Phf23 PHD finger protein 23 in Rattus norvegicus

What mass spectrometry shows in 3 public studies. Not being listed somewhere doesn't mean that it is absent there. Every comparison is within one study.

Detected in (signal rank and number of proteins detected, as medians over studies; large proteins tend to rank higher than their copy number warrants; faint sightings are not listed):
heart primordium — #2200 of 7200 (1 study)
primitive heart tube — #3200 of 7100 (1 study)
cardiomyocytes — #3000 of 5500 (1 study)
INS-1E cells — #6100 of 10000 (1 study)

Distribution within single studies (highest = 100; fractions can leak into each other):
fractions of INS-1E cells: membranes 100, nucleus 84, whole 36, cytoplasm 18

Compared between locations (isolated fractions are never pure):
membrane fraction vs total lysate — Rattus norvegicus INS-1E cells — 2.2× higher (n=3)
nucleus vs total lysate — Rattus norvegicus INS-1E cells — 2.2× higher (n=3)